# Amuc_1102 Uncharacterized protein in Akkermansia muciniphila

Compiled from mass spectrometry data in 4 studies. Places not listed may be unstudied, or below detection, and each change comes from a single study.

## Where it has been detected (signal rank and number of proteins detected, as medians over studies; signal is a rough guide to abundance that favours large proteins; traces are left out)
cultured cells; rank 120 of 950 (2 studies, 37 to 210)
feces (Mus musculus with Bacteroides caecimuris with Akkermansia muciniphila); rank 680 of 3900 (1 study)

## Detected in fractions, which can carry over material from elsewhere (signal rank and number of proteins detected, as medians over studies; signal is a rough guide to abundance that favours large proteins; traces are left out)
cultured cells, extracellular vesicles; rank 290 of 1200 (1 study)

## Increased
added Akkermansia muciniphila vs Bacteroides caecimuris alone, in control mice [feces of gnotobiotic mice colonized with Bacteroides caecimuris]: quantified only in wild type, +Akkermansia (n=6)
added Akkermansia muciniphila vs Bacteroides caecimuris alone, in Hsp60-deleted mice [feces of gnotobiotic mice colonized with Bacteroides caecimuris]: quantified only in Hsp60 deletion, +Akkermansia (n=6)

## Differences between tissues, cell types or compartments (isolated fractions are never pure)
extracellular vesicles vs EV-free supernatant [secreted fractions of Akkermansia muciniphila culture medium]: 4.6x higher (n=3)